== Proteins co-purifying with the short NHSL3 isoform i3S from human MCF10A breast epithelial cells ==

NHSL3 is a Nance-Horan syndrome family protein that regulates migration persistence of single cells and the movement of cells behind the leading edge of a sheet. i3S is the short isoform, which lacks the binding sites for the actin regulators that associate with the long forms. Flag-GFP-tagged i3S was stably expressed in human MCF10A breast epithelial cells and purified on anti-FLAG and then anti-GFP beads. The results were compared with purifications of Flag-GFP alone.

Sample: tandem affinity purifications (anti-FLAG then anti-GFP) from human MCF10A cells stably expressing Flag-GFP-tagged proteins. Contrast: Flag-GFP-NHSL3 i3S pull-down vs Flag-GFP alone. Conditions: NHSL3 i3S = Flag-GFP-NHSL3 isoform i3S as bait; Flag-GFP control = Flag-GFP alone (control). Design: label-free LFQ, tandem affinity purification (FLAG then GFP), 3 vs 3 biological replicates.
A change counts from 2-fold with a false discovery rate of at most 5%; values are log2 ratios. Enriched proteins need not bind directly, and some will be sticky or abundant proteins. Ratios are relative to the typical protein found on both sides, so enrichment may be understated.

Of 27 proteins tested, 12 were enriched.

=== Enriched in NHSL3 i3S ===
* HSPA8 – Heat shock cognate 71 kDa protein — +5.9
* EEF1A1/EEF1A1P5/EEF1A2 – Elongation factor 1-alpha 1 — +2.7
* TUBB4B/TUBB4A – Tubulin beta-4B chain — +2.5
* TUBB – Tubulin beta chain — +1.7

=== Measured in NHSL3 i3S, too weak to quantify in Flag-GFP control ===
* NHSL3 – NHS-like protein 3 — 3/3 replicates
* S100A10 – Protein S100-A10 — 3/3 replicates
* ANXA2/ANXA2P2 – Annexin A2 — 3/3 replicates
* HSPA1B/HSPA1A – Heat shock 70 kDa protein 1B — 3/3 replicates
* HSPA5 – Endoplasmic reticulum chaperone BiP — 3/3 replicates
* HSPA9 – Stress-70 protein, mitochondrial — 3/3 replicates
* TUFM – Elongation factor Tu, mitochondrial — 3/3 replicates
* HSPH1 – Heat shock protein 105 kDa — 3/3 replicates

Hsp70-family chaperones (HSPA8, HSPA1A/B, HSPA5, HSPA9) and HSPH1 lead the enriched set, alongside tubulin and the annexin A2–S100A10 complex. Chaperones often bind overexpressed, largely disordered baits. The ER chaperone HSPA5 and the mitochondrial HSPA9 and TUFM most likely joined after lysis rather than in the same compartment as the bait.